PER66 – Peroxidase 66, Zea mays

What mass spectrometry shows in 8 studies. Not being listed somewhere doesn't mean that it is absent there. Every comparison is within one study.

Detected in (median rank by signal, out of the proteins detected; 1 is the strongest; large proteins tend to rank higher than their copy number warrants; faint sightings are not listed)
• root (Zea mays with Herbaspirillum seropedicae); rank 120 of 1000 (1 study)
• root; rank 520 of 1600 (4 studies, 67 to 580)
• leaf; rank 590 of 1200 (1 study)

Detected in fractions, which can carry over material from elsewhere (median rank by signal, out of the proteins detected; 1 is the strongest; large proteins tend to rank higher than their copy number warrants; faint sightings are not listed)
• root apoplast, apoplastic fluid; rank 2 of 1200 (1 study)
• root, soluble fraction; rank 30 of 1100 (1 study)
• leaf, depleted of abundant proteins; rank 410 of 2100 (1 study)

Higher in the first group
• RuBisCO-depleted leaf extracts of maize inbred B73 | drought (10 days) vs well-watered, in inbred B73 | 1.6x (n=3)
• roots of greenhouse-grown maize plants inoculated with Andropogon virginicus soil rhizobiota | drought (40% field capacity) vs ambient moisture (80% field capacity), both with autoclaved inoculum | 1.7x (n=3)
• roots of greenhouse-grown maize plants inoculated with Andropogon virginicus soil rhizobiota | live vs autoclaved Andropogon inoculum, both under ambient moisture | 4.1x (n=3)
• roots of popcorn inbred line L80 (low nitrogen use efficiency) at V6 stage | low nitrogen (10% N) vs high nitrogen (100% N) | 2.2x (n=3)

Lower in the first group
• leaves of popcorn maize seedlings of the osmotic-sensitive inbred line 1877-3 | PEG osmotic stress vs control in sensitive line | quantified only in Sensitive control (n=3)
• roots of maize seedlings (var. Dekalb 7815) grown in CaCl2 solution | Herbaspirillum seropedicae HRC54 inoculation vs uninoculated | 3x (n=3)